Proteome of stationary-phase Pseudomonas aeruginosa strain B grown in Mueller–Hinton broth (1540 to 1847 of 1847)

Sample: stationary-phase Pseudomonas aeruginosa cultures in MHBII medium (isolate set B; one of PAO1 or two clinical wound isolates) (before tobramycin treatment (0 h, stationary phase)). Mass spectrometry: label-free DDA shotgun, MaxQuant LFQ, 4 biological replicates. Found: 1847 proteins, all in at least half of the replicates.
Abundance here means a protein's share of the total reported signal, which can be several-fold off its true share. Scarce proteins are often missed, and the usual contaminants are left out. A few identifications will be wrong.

1540. PA5473 – PhoU domain-containing protein	12 ppm
1541. PA2090 – Luciferase-like domain-containing protein	12 ppm, found in 2 of 4
1542. PA5522 – Probable glutamine synthetase	12 ppm
1543. eagT6 – Effector EagT6	12 ppm
1544. PA2483 – Luciferase-like monooxygenase	12 ppm
1545. cmk – Cytidylate kinase	12 ppm, found in 3 of 4
1546. PA0421 – Tryptophan 2-monooxygenase	12 ppm, found in 3 of 4
1547. PA2705 – VWA domain-containing protein	11 ppm, found in 3 of 4
1548. zwf – Glucose-6-phosphate 1-dehydrogenase	11 ppm
1549. lldA – L-lactate dehydrogenase	11 ppm, found in 3 of 4
1550. greB – Transcription elongation factor GreB	11 ppm
1551. queF – NADPH-dependent 7-cyano-7-deazaguanine reductase	11 ppm
1552. PA3846 – Isochorismatase-like domain-containing protein	11 ppm
1553. PA5006 – Serine/threonine protein kinase	11 ppm, found in 3 of 4
1554. PA1358 – PhnB-like domain-containing protein	11 ppm, found in 3 of 4
1555. PA3886 – TIGR01459 family HAD-type hydrolase	11 ppm
1556. PA3733 – CoA transferase	11 ppm
1557. potA – Spermidine/putrescine import ATP-binding protein PotA	11 ppm, found in 3 of 4
1558. cysQ – 3(2),5-bisphosphate nucleotidase CysQ	11 ppm
1559. PA0736 – DUF2157 domain-containing protein	11 ppm, found in 3 of 4
1560. PA5104 – HutD family protein	11 ppm
1561. cysH – Adenosine 5'-phosphosulfate reductase	11 ppm
1562. hemN – Oxygen-independent coproporphyrinogen III oxidase	11 ppm, found in 2 of 4
1563. wspE – Probable chemotaxis sensor/effector fusion protein	11 ppm
1564. PA3211 – Probable permease of ABC transporter	11 ppm, found in 3 of 4
1565. ccmH – Cytochrome c-type biogenesis protein CcmH	11 ppm
1566. motC – MotC	11 ppm
1567. PA2872 – CHAD domain-containing protein	11 ppm, found in 3 of 4
1568. desT – DesT	11 ppm, found in 3 of 4
1569. tssK1 – Type VI secretion system baseplate component TssK1	11 ppm
1570. PA2609 – Glycosyl transferase family 3 N-terminal domain-containing protein	11 ppm
1571. PA4615 – Probable oxidoreductase	10 ppm
1572. PA4851 – Zinc finger/thioredoxin putative domain-containing protein	10 ppm
1573. PA3239 – VacJ family lipoprotein	10 ppm
1574. gap – Glyceraldehyde-3-phosphate dehydrogenase	10 ppm
1575. PA1068 – Probable heat shock protein (Hsp90 family)	10 ppm
1576. PA1160 – Uncharacterized protein	10 ppm, found in 3 of 4
1577. PA0354 – Uncharacterized protein	10 ppm
1578. PA1994 – Glycolipid-binding domain-containing protein	10 ppm, found in 3 of 4
1579. ambC – AmbC	10 ppm, found in 2 of 4
1580. PA3618 – CinA C-terminal domain-containing protein	10 ppm, found in 3 of 4
1581. PA0157 – Probable Resistance-Nodulation-Cell Division (RND) efflux membrane fusion protein	10 ppm
1582. PA1648 – Probable oxidoreductase	10 ppm
1583. bfiR – BfiR	10 ppm, found in 3 of 4
1584. recR – Recombination protein RecR	9.9 ppm
1585. aroK – Shikimate kinase	9.9 ppm, found in 3 of 4
1586. PA3758 – Probable N-acetylglucosamine-6-phosphate deacetylase	9.9 ppm, found in 3 of 4
1587. PA2949 – Probable lipase	9.9 ppm, found in 3 of 4
1588. PA0863 – Probable oxidoreductase	9.8 ppm
1589. PA4899 – Probable aldehyde dehydrogenase	9.8 ppm
1590. fimL – Scaffold protein FimL	9.8 ppm, found in 3 of 4
1591. msrB – Peptide methionine sulfoxide reductase MsrB	9.7 ppm, found in 3 of 4
1592. PA3238 – Uncharacterized protein	9.7 ppm
1593. cobL – Precorrin-6Y C(5,15)-methyltransferase [decarboxylating]	9.7 ppm
1594. pilI – Protein PilI	9.7 ppm, found in 3 of 4
1595. PA4739 – Osmotically-inducible protein Y	9.7 ppm, found in 2 of 4
1596. kynU – Kynureninase	9.6 ppm
1597. PA3354 – DUF2064 domain-containing protein	9.6 ppm, found in 3 of 4
1598. mexR – Multidrug resistance operon repressor	9.5 ppm, found in 3 of 4
1599. PA0356 – HDOD domain-containing protein	9.5 ppm
1600. PA1807 – Probable ATP-binding component of ABC transporter	9.5 ppm
1601. pcaB – 3-carboxy-cis,cis-muconate cycloisomerase	9.5 ppm
1602. pvdE – Pyoverdine biosynthesis protein PvdE	9.5 ppm, found in 2 of 4
1603. PA5309 – Probable oxidoreductase	9.5 ppm
1604. fiuA – Ferrichrome receptor FiuA	9.4 ppm, found in 2 of 4
1605. PA4608 – Cyclic diguanosine monophosphate-binding protein PA4608	9.4 ppm, found in 3 of 4
1606. PA1047 – Probable esterase	9.4 ppm, found in 3 of 4
1607. PA4371 – Cytochrome c domain-containing protein	9.4 ppm
1608. PA1829 – Aminoglycoside phosphotransferase domain-containing protein	9.3 ppm, found in 3 of 4
1609. PA2412 – MbtH-like domain-containing protein	9.3 ppm, found in 2 of 4
1610. foxR – Anti-sigma factor FoxR	9.3 ppm
1611. PA2544 – N-acetyltransferase domain-containing protein	9.2 ppm
1612. pilU – Type IV pilus ATPase PilU	9.1 ppm
1613. PA2771 – GGDEF domain-containing protein	9.1 ppm, found in 3 of 4
1614. leuD – 3-isopropylmalate dehydratase small subunit	9.1 ppm, found in 3 of 4
1615. ribF – Riboflavin biosynthesis protein	9 ppm, found in 3 of 4
1616. atuD – Putative citronellyl-CoA dehydrogenase involved in catabolism of citronellol	9 ppm, found in 2 of 4
1617. thrB – Homoserine kinase	9 ppm, found in 3 of 4
1618. retS – RetS (Regulator of Exopolysaccharide and Type III Secretion)	9 ppm
1619. pslF – PslF	8.9 ppm
1620. PA5362 – HlyC/CorC family transporter	8.7 ppm, found in 3 of 4
1621. mucB – Sigma factor AlgU regulatory protein MucB	8.7 ppm
1622. pilX – Type 4 fimbrial biogenesis protein PilX	8.7 ppm, found in 3 of 4
1623. PA3688 – Pilin assembly protein	8.7 ppm, found in 3 of 4
1624. ispE – 4-diphosphocytidyl-2-C-methyl-D-erythritol kinase	8.6 ppm
1625. PA4948 – tRNA threonylcarbamoyladenosine biosynthesis protein TsaE	8.5 ppm, found in 2 of 4
1626. rluD – Ribosomal large subunit pseudouridine synthase D	8.5 ppm, found in 3 of 4
1627. nuoH – NADH-quinone oxidoreductase subunit H	8.5 ppm
1628. PA0125 – Ribbon-helix-helix protein CopG domain-containing protein	8.4 ppm, found in 3 of 4
1629. PA5179 – Probable transcriptional regulator	8.4 ppm, found in 3 of 4
1630. hflX – GTPase HflX	8.4 ppm, found in 3 of 4
1631. PA1640 – PNPLA domain-containing protein	8.4 ppm
1632. ratA – Ribosome association toxin RatA	8.4 ppm, found in 2 of 4
1633. PA2571 – Probable two-component sensor	8.4 ppm, found in 3 of 4
1634. PA1504 – Probable transcriptional regulator	8.4 ppm
1635. PA5502 – Lipoprotein	8.3 ppm
1636. PA4012 – Lon N-terminal domain-containing protein	8.3 ppm, found in 3 of 4
1637. PA1271 – Probable tonB-dependent receptor	8.3 ppm
1638. PA2020 – Probable transcriptional regulator	8.2 ppm, found in 3 of 4
1639. PA2831 – Peptidase M14 domain-containing protein	8.2 ppm
1640. PA5281 – Probable hydrolase	8.2 ppm
1641. PA2089 – Secretin/TonB short N-terminal domain-containing protein	8.2 ppm
1642. thrH – Phosphoserine phosphatase ThrH	8.1 ppm
1643. PA3197 – Segregation and condensation protein B	8 ppm
1644. smc – Chromosome partition protein Smc	8 ppm, found in 3 of 4
1645. PA3950 – Probable ATP-dependent RNA helicase	8 ppm, found in 3 of 4
1646. PA3468 – Mechanosensing system component YbdG	7.9 ppm, found in 3 of 4
1647. rnhA – Ribonuclease HI	7.9 ppm
1648. rlmG – Ribosomal RNA large subunit methyltransferase G	7.9 ppm
1649. PA2989 – PilZ domain-containing protein	7.9 ppm, found in 3 of 4
1650. PA4769 – Probable transcriptional regulator	7.9 ppm
1651. wapR – Alpha-1,3-rhamnosyltransferase WapR	7.8 ppm
1652. PA1157 – Probable two-component response regulator	7.8 ppm, found in 3 of 4
1653. glpK2 – Glycerol kinase 2	7.6 ppm, found in 3 of 4
1654. PA0277 – Peptidase M48 domain-containing protein	7.6 ppm, found in 2 of 4
1655. ampDh2 – N-acetylmuramoyl-L-alanine amidase	7.6 ppm
1656. pncB2 – Nicotinate phosphoribosyltransferase 2	7.6 ppm
1657. PA3668 – Fe-S metabolism associated domain-containing protein	7.5 ppm, found in 3 of 4
1658. flgE – Flagellar hook protein FlgE	7.4 ppm, found in 3 of 4
1659. PA4059 – Methyltransferase	7.4 ppm
1660. mtnC – Enolase-phosphatase E1	7.4 ppm
1661. PA3212 – Probable ATP-binding component of ABC transporter	7.3 ppm
1662. ppiC1 – Peptidylprolyl isomerase	7.3 ppm, found in 3 of 4
1663. PA4357 – Transcriptional regulator HTH-type FeoC domain-containing protein	7.2 ppm, found in 2 of 4
1664. PA1943 – N-acetyltransferase domain-containing protein	7.2 ppm
1665. PA0941 – Thioredoxin-like fold domain-containing protein	7.1 ppm, found in 3 of 4
1666. PA2875 – AAA family ATPase	7.1 ppm, found in 3 of 4
1667. PA5307 – Uncharacterized protein	7.1 ppm, found in 2 of 4
1668. tonB3 – TonB3	7.1 ppm, found in 3 of 4
1669. PA5252 – Probable ATP-binding component of ABC transporter	7.1 ppm
1670. PA3106 – Uncharacterized oxidoreductase PA3106	7.1 ppm, found in 3 of 4
1671. PA2665 – Probable transcriptional regulator	7.1 ppm
1672. nosZ – Nitrous-oxide reductase	7.1 ppm, found in 2 of 4
1673. PA4955 – HDOD domain-containing protein	7 ppm
1674. PA1015 – Probable transcriptional regulator	7 ppm, found in 3 of 4
1675. pncB1 – Nicotinate phosphoribosyltransferase 1	7 ppm, found in 2 of 4
1676. hldD – ADP-L-glycero-D-manno-heptose-6-epimerase	6.9 ppm, found in 2 of 4
1677. PA3131 – Probable aldolase	6.9 ppm
1678. tesB – Acyl-CoA thioesterase II	6.9 ppm
1679. pdxA – 4-hydroxythreonine-4-phosphate dehydrogenase	6.9 ppm
1680. pxpA3 – 5-oxoprolinase subunit A 3	6.9 ppm
1681. PA4129 – DUF934 domain-containing protein	6.9 ppm
1682. rbsK – Ribokinase	6.9 ppm
1683. PA0564 – Probable transcriptional regulator	6.8 ppm, found in 2 of 4
1684. PA2355 – Probable FMNH2-dependent monooxygenase	6.8 ppm, found in 3 of 4
1685. cheB2 – Protein-glutamate methylesterase/protein-glutamine glutaminase 2	6.8 ppm, found in 3 of 4
1686. PA4157 – Probable transcriptional regulator	6.8 ppm
1687. PA5062 – Polyhydroxyalkanoic acid system protein	6.8 ppm, found in 3 of 4
1688. PA2031 – YjiS-like domain-containing protein	6.6 ppm, found in 3 of 4
1689. PA3056 – HTH cro/C1-type domain-containing protein	6.6 ppm, found in 3 of 4
1690. PA4069 – dTDP-4-dehydrorhamnose reductase	6.5 ppm
1691. dnaQ – DNA polymerase III subunit epsilon	6.5 ppm
1692. rpmE2 – Large ribosomal subunit protein bL31B	6.5 ppm, found in 2 of 4
1693. PA4435 – Probable acyl-CoA dehydrogenase	6.4 ppm, found in 3 of 4
1694. csaA – CsaA protein	6.4 ppm, found in 2 of 4
1695. trmB – tRNA (guanine-N(7)-)-methyltransferase	6.3 ppm, found in 3 of 4
1696. PA0305 – Penicillin acylase family protein	6.3 ppm, found in 2 of 4
1697. PA1234 – Thioredoxin family protein	6.2 ppm
1698. truB – tRNA pseudouridine synthase B	6.2 ppm
1699. fdhA – Glutathione-independent formaldehyde dehydrogenase	6.2 ppm, found in 2 of 4
1700. PA1644 – Flavin reductase like domain-containing protein	6.2 ppm, found in 2 of 4
1701. pqqB – Coenzyme PQQ synthesis protein B	6.1 ppm, found in 2 of 4
1702. PA3694 – Lipoprotein	6.1 ppm, found in 2 of 4
1703. PA1123 – PA1123-like domain-containing protein	6.1 ppm, found in 2 of 4
1704. PA5446 – YjiS-like domain-containing protein	6.1 ppm, found in 2 of 4
1705. PA4398 – Probable two-component sensor	6 ppm, found in 3 of 4
1706. lpxO1 – Lipopolysaccharide biosynthetic protein LpxO1	6 ppm, found in 3 of 4
1707. braC – Leucine-, isoleucine-, valine-, threonine-, and alanine-binding protein	5.9 ppm, found in 2 of 4
1708. argR – HTH-type transcriptional regulator ArgR	5.9 ppm
1709. PA3133 – Probable transcriptional regulator	5.8 ppm, found in 3 of 4
1710. PA2308 – Probable ATP-binding component of ABC transporter	5.8 ppm, found in 3 of 4
1711. PA3754 – Nudix hydrolase domain-containing protein	5.7 ppm, found in 3 of 4
1712. mrcB – Penicillin-binding protein 1B	5.7 ppm, found in 3 of 4
1713. cbrA – Two-component sensor CbrA	5.6 ppm
1714. lpxB – Lipid-A-disaccharide synthase	5.5 ppm, found in 3 of 4
1715. PA4390 – Peptide chain release factor RF-3	5.5 ppm, found in 2 of 4
1716. earP – Protein-arginine rhamnosyltransferase	5.4 ppm, found in 2 of 4
1717. PA3922 – Uncharacterized protein PA3922	5.3 ppm, found in 2 of 4
1718. PA2982 – Biopolymer transporter ExbD	5.2 ppm, found in 3 of 4
1719. PA2044 – Cysteine protease	5.1 ppm, found in 3 of 4
1720. mifR – MifR	5.1 ppm
1721. PA5488 – Endonuclease/exonuclease/phosphatase domain-containing protein	5.1 ppm, found in 2 of 4
1722. rhlA – 3-(3-hydroxydecanoyloxy)decanoate synthase	5.1 ppm, found in 2 of 4
1723. PA1300 – Probable sigma-70 factor, ECF subfamily	5.1 ppm, found in 3 of 4
1724. glnD – Bifunctional uridylyltransferase/uridylyl-removing enzyme	5 ppm, found in 2 of 4
1725. PA0467 – GST N-terminal domain-containing protein	5 ppm
1726. ansA – L-asparaginase I	5 ppm, found in 3 of 4
1727. PA1308 – DUF2937 family protein	5 ppm, found in 2 of 4
1728. truA – tRNA pseudouridine synthase A	4.9 ppm, found in 2 of 4
1729. parR – Two-component response regulator, ParR	4.8 ppm, found in 3 of 4
1730. PA3793 – DUF5629 domain-containing protein	4.8 ppm, found in 3 of 4
1731. copR – Two-component response regulator, CopR	4.8 ppm
1732. PA1304 – Probable oligopeptidase	4.7 ppm
1733. acyP – Acylphosphatase	4.6 ppm, found in 2 of 4
1734. dgcP – Diguanylate cyclase DgcP	4.6 ppm, found in 2 of 4
1735. tsi6 – Immune protein Tsi6	4.6 ppm, found in 3 of 4
1736. PA4535 – DUF1780 domain-containing protein	4.6 ppm, found in 3 of 4
1737. fabF2 – 3-oxoacyl-[acyl-carrier-protein] synthase 2	4.6 ppm, found in 3 of 4
1738. PA0165 – Nucleoside-binding outer membrane protein	4.6 ppm, found in 2 of 4
1739. PA3079 – SSD domain-containing protein	4.5 ppm, found in 2 of 4
1740. sspB – Stringent starvation protein B	4.5 ppm, found in 3 of 4
1741. narL – Two-component response regulator NarL	4.5 ppm, found in 2 of 4
1742. ruvB – Holliday junction branch migration complex subunit RuvB	4.3 ppm, found in 3 of 4
1743. PA2824 – Probable sensor/response regulator hybrid	4.3 ppm
1744. PA4327 – Tetratricopeptide repeat protein	4.2 ppm, found in 2 of 4
1745. phoB – Phosphate regulon transcriptional regulatory protein PhoB	4.2 ppm, found in 3 of 4
1746. PA0657 – Probable ATPase	4.2 ppm, found in 3 of 4
1747. PA0861 – EAL domain-containing protein	4.1 ppm, found in 2 of 4
1748. PA1840 – DUF1883 domain-containing protein	4.1 ppm, found in 2 of 4
1749. PA4359 – Ferrous iron transporter FeoA-like domain-containing protein	4.1 ppm, found in 2 of 4
1750. PA2764 – AB hydrolase-1 domain-containing protein	4.1 ppm, found in 2 of 4
1751. PA0078 – OmpA-like domain-containing protein	4 ppm
1752. PA5474 – Probable metalloprotease	3.9 ppm, found in 3 of 4
1753. PA2708 – DUF748 domain-containing protein	3.9 ppm, found in 2 of 4
1754. PA0126 – Lipoprotein	3.9 ppm, found in 3 of 4
1755. PA3685 – tRNA threonylcarbamoyladenosine biosynthesis protein TsaB	3.8 ppm
1756. ispA – Geranyltranstransferase	3.8 ppm, found in 3 of 4
1757. PA2942 – Probable magnesium chelatase	3.7 ppm, found in 2 of 4
1758. PA2072 – Bifunctional diguanylate cyclase/phosphodiesterase	3.6 ppm, found in 2 of 4
1759. PA2301 – YbaK/aminoacyl-tRNA synthetase-associated domain-containing protein	3.6 ppm, found in 2 of 4
1760. PA1578 – Uncharacterized protein	3.6 ppm, found in 3 of 4
1761. PA3727 – phospholipase D	3.6 ppm, found in 2 of 4
1762. pdxB – Erythronate-4-phosphate dehydrogenase	3.5 ppm, found in 3 of 4
1763. PA1791 – Band 7 domain-containing protein	3.5 ppm, found in 2 of 4
1764. coaX – Type III pantothenate kinase	3.4 ppm, found in 3 of 4
1765. tgt – Queuine tRNA-ribosyltransferase	3.4 ppm, found in 2 of 4
1766. recF – DNA replication and repair protein RecF	3.4 ppm
1767. tpm – Thiopurine S-methyltransferase	3.4 ppm, found in 3 of 4
1768. xcpR – Type II secretion system protein E	3.3 ppm, found in 2 of 4
1769. PA5376 – Probable ATP-binding component of ABC transporter	3.3 ppm, found in 3 of 4
1770. PA1841 – YbaK/aminoacyl-tRNA synthetase-associated domain-containing protein	3.3 ppm, found in 2 of 4
1771. clpS – ATP-dependent Clp protease adapter protein ClpS	3.3 ppm, found in 3 of 4
1772. PA1040 – Class I SAM-dependent methyltransferase	3.3 ppm, found in 2 of 4
1773. PA1188 – CoA transferase	3.3 ppm, found in 2 of 4
1774. PA1222 – Membrane-bound lytic murein transglycosylase A	3.3 ppm, found in 3 of 4
1775. PA5109 – DUF924 domain-containing protein	3.2 ppm, found in 2 of 4
1776. waaA – 3-deoxy-D-manno-octulosonic acid transferase	3.2 ppm, found in 2 of 4
1777. PA1342 – L-glutamate/L-aspartate-binding protein	3.2 ppm, found in 2 of 4
1778. PA0429 – Nucleotide-diphospho-sugar transferase	3.2 ppm, found in 2 of 4
1779. PA3945 – N-acetyltransferase domain-containing protein	3.1 ppm, found in 2 of 4
1780. PA3010 – PasA protein	3.1 ppm, found in 2 of 4
1781. mdcE – Malonate decarboxylase gamma subunit	3 ppm, found in 3 of 4
1782. PA1857 – DUF808 domain-containing protein	3 ppm, found in 2 of 4
1783. mreC – Cell shape-determining protein MreC	3 ppm, found in 2 of 4
1784. ubiC – Probable chorismate pyruvate-lyase	2.9 ppm, found in 2 of 4
1785. tauB – Taurine import ATP-binding protein TauB	2.9 ppm, found in 2 of 4
1786. PA3672 – Probable ATP-binding component of ABC transporter	2.9 ppm, found in 2 of 4
1787. PA1403 – Probable transcriptional regulator	2.8 ppm, found in 2 of 4
1788. PA2607 – Sulfurtransferase complex subunit TusB	2.8 ppm, found in 2 of 4
1789. lipB – Octanoyltransferase	2.8 ppm, found in 2 of 4
1790. bfmR – BfmR	2.8 ppm, found in 2 of 4
1791. nadA – Quinolinate synthase	2.8 ppm, found in 2 of 4
1792. lgt – Phosphatidylglycerol--prolipoprotein diacylglyceryl transferase	2.7 ppm, found in 3 of 4
1793. PA2799 – PilZ domain-containing protein	2.7 ppm, found in 2 of 4
1794. hexR – HTH-type transcriptional regulator HexR	2.7 ppm, found in 2 of 4
1795. PA3241 – PNPLA domain-containing protein	2.6 ppm, found in 2 of 4
1796. flgG – Flagellar basal-body rod protein FlgG	2.6 ppm, found in 2 of 4
1797. PA0389 – Methionine biosynthesis protein MetW	2.6 ppm, found in 2 of 4
1798. fruI – Phosphotransferase system transporter enzyme I, FruI	2.6 ppm, found in 2 of 4
1799. folC – Folylpolyglutamate synthetase	2.6 ppm, found in 3 of 4
1800. rnc – Ribonuclease 3	2.5 ppm, found in 2 of 4
1801. PA4183 – VOC family protein	2.5 ppm, found in 2 of 4
1802. pvdT – Pyoverdine export ATP-binding/permease protein PvdT	2.5 ppm, found in 2 of 4
1803. PA2032 – Probable transcriptional regulator	2.5 ppm, found in 2 of 4
1804. spuG – Polyamine transport protein PotH	2.5 ppm, found in 2 of 4
1805. PA4827 – Arylamine N-acetyltransferase	2.4 ppm, found in 2 of 4
1806. PA2844 – Winged helix-turn-helix domain-containing protein	2.3 ppm, found in 2 of 4
1807. pyrF – Orotidine 5'-phosphate decarboxylase	2.3 ppm, found in 2 of 4
1808. PA5433 – N-acetyltransferase domain-containing protein	2.3 ppm, found in 3 of 4
1809. queA – S-adenosylmethionine:tRNA ribosyltransferase-isomerase	2.3 ppm, found in 2 of 4
1810. PA3921 – Probable transcriptional regulator	2.2 ppm, found in 2 of 4
1811. spuH – Polyamine transport protein PotI	2.2 ppm, found in 2 of 4
1812. PA3130 – Acyl-CoA thioesterase	2.2 ppm, found in 2 of 4
1813. PA1929 – DUF7660 domain-containing protein	2.2 ppm, found in 2 of 4
1814. PA1201 – Probable transcriptional regulator	2.2 ppm
1815. PA5459 – Methyltransferase type 11 domain-containing protein	2.1 ppm, found in 2 of 4
1816. PA0344 – G domain-containing protein	2.1 ppm, found in 2 of 4
1817. metR – Transcriptional regulator MetR	2.1 ppm, found in 2 of 4
1818. PA0065 – 5'-nucleotidase	2.1 ppm
1819. cca – Multifunctional CCA protein	2 ppm, found in 2 of 4
1820. folM – Dihydromonapterin reductase, FolM	2 ppm, found in 2 of 4
1821. PA1285 – Probable transcriptional regulator	2 ppm, found in 2 of 4
1822. PA3087 – Calcineurin-like phosphoesterase domain-containing protein	1.9 ppm, found in 2 of 4
1823. amgS – histidine kinase	1.9 ppm, found in 2 of 4
1824. PA2024 – Uncharacterized protein PA2024	1.8 ppm, found in 2 of 4
1825. tmk – Thymidylate kinase	1.8 ppm, found in 2 of 4
1826. PA3891 – Probable ATP-binding component of ABC transporter	1.6 ppm, found in 2 of 4
1827. PA2152 – Probable trehalose synthase	1.6 ppm, found in 2 of 4
1828. PA0568 – DUF6985 domain-containing protein	1.5 ppm, found in 2 of 4
1829. PA3185 – Putative glucose-6-phosphate 1-epimerase	1.5 ppm, found in 2 of 4
1830. PA1810 – Probable binding protein component of ABC transporter	1.5 ppm
1831. betI – HTH-type transcriptional regulator BetI	1.5 ppm, found in 2 of 4
1832. PA2719 – DJ-1/PfpI domain-containing protein	1.5 ppm, found in 3 of 4
1833. PA1831 – Histidine phosphatase family protein	1.5 ppm, found in 2 of 4
1834. PA4618 – XdhC family protein	1.4 ppm, found in 3 of 4
1835. PA1759 – Probable transcriptional regulator	1.4 ppm, found in 3 of 4
1836. PA4644 – Cupin fold metalloprotein WbuC cupin domain-containing protein	1.3 ppm, found in 2 of 4
1837. recB – RecBCD enzyme subunit RecB	1.2 ppm, found in 2 of 4
1838. nudC – NAD-capped RNA hydrolase NudC	1.1 ppm, found in 2 of 4
1839. aroE – Shikimate dehydrogenase (NADP(+))	1.1 ppm, found in 2 of 4
1840. PA0658 – Probable short-chain dehydrogenase	1.1 ppm, found in 2 of 4
1841. thiI – tRNA sulfurtransferase	1 ppm, found in 2 of 4
1842. PA1490 – Probable transcriptional regulator	0.99 ppm, found in 2 of 4
1843. dxr – 1-deoxy-D-xylulose 5-phosphate reductoisomerase	0.98 ppm, found in 2 of 4
1844. PA4923 – Cytokinin riboside 5'-monophosphate phosphoribohydrolase	0.94 ppm, found in 2 of 4
1845. PA2117 – ATPase	0.85 ppm, found in 2 of 4
1846. cmaX – Divalent cation transporter CmaX	0.67 ppm, found in 2 of 4
1847. recC – RecBCD enzyme subunit RecC	0.55 ppm, found in 2 of 4